Title: cycM Cytochrome-c protein, Rhizobium favelukesii

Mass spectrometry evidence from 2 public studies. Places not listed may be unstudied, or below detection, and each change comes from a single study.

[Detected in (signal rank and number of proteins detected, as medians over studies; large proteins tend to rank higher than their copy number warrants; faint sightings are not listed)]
  cultured cells; no. 520 of 3300 (1 study)

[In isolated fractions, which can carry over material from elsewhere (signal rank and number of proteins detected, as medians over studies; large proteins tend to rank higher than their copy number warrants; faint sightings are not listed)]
  cultured cells, membranes; no. 110 of 2800 (1 study)
  cultured cells, culture medium; no. 190 of 1000 (1 study)